Sus scrofa junctional sarcoplasmic reticulum protein 1 (JSRP1)

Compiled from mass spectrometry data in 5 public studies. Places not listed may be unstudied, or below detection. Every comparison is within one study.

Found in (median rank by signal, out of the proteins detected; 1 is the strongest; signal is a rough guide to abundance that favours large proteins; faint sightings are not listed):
skeletal muscle: #88 of 780 (1 study)
fermented sausage (Sus scrofa with Lactococcus lactis): #380 of 1900 (1 study)
longissimus dorsi muscle: #650 of 5100 (1 study)
skeletal muscle: #410 of 1900 (2 studies, 360 to 460)

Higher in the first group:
6 months vs 0 months old, large-body Lijiang pigs, in longissimus dorsi muscle of large-body Lijiang pigs: 2.7x (n=3)
6 months vs 0 months old, small-body Lijiang pigs, in longissimus dorsi muscle of small-body Lijiang pigs: 2.3x (n=3)